Title: PLEC, Plectin, Macaca mulatta [F6X5W2]

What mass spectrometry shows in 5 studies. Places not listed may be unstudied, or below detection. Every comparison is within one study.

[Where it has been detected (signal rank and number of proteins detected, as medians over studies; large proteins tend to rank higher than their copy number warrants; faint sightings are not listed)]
- facial skin	#110 of 3400 (1 study)
- skin of back	#170 of 5300 (1 study)
- lung	#230 of 6200 (1 study)
- ileocecum	#260 of 5300 (1 study)
- cecum	#300 of 6500 (1 study)
- hypothalamus	#300 of 6100 (1 study)
- stomach	#340 of 6600 (1 study)
- supramarginal gyrus	#340 of 6200 (1 study)
- skeletal muscle	#210 of 2000 (1 study)
- aortic arch	#320 of 4800 (1 study)
- spleen	#380 of 6400 (1 study)
- fallopian tube	#440 of 6400 (1 study)
- frontal pole	#430 of 6000 (1 study)
- duodenum	#430 of 5900 (1 study)
- superior temporal gyrus	#440 of 6000 (1 study)
- heart	#330 of 3300 (1 study)
- hippocampus	#460 of 5800 (1 study)
- thymus	#500 of 6800 (1 study)
- uterus	#420 of 4800 (1 study)
- carotid artery	#450 of 4500 (1 study)
- femoral vein	#410 of 3300 (1 study)
- femoral artery	#450 of 3500 (1 study)
- pituitary gland	#650 of 7200 (1 study)
- ovary	#520 of 4400 (1 study)
- thyroid gland	#580 of 5000 (1 study)
- liver	#590 of 4900 (1 study)
- adrenal gland	#860 of 7100 (1 study)
- kidney	#860 of 5900 (1 study)
- pancreas	#1100 of 5300 (1 study)
- seminal plasma	#1100 of 1600 (1 study)

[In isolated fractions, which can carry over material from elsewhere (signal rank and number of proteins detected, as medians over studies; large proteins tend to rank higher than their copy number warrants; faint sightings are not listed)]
- lens nucleus, water-insoluble fraction	#17 of 270 (1 study)
- prefrontal cortex, heat-stable fraction	#63 of 1200 (1 study)
- amniotic fluid, depleted of abundant proteins	#290 of 1300 (1 study)

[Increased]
- gestation day 110 vs day 85 [albumin-depleted amniotic fluid from pregnant rhesus macaques]: 1.8× (n=7)
- water-insoluble vs water-soluble fraction, young [lens nucleus of female rhesus macaques]: 7.8× (n=4)
- water-insoluble vs water-soluble fraction, old [lens nucleus of female rhesus macaques]: 3.4× (n=4)

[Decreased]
- gestation day 135 vs day 110 [albumin-depleted amniotic fluid from pregnant rhesus macaques]: 1.6× (n=7)